PC P-38:7

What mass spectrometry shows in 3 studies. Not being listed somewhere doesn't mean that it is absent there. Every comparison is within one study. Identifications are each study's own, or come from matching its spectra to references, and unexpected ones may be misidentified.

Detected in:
- thyroid (Homo sapiens) — 1 study
- blood plasma (Homo sapiens) — 1 study
- blood plasma (Rattus norvegicus) — 1 study
- hippocampus (Rattus norvegicus) — 1 study
- cortex (Rattus norvegicus) — 1 study
- hypothalamus (Rattus norvegicus) — 1 study
- gastrocnemius muscle (Rattus norvegicus) — 1 study
- skeletal muscle (vastus lateralis) (Rattus norvegicus) — 1 study
- heart (Rattus norvegicus) — 1 study
- kidney (Rattus norvegicus) — 1 study
- adrenal gland (Rattus norvegicus) — 1 study
- colon (Rattus norvegicus) — 1 study
- spleen (Rattus norvegicus) — 1 study
- ovary (Rattus norvegicus) — 1 study
- lung (Rattus norvegicus) — 1 study
- small intestine (Rattus norvegicus) — 1 study
- liver (Rattus norvegicus) — 1 study
- brown adipose tissue (Rattus norvegicus) — 1 study
- white adipose tissue (Rattus norvegicus) — 1 study
- vena cava (Rattus norvegicus) — 1 study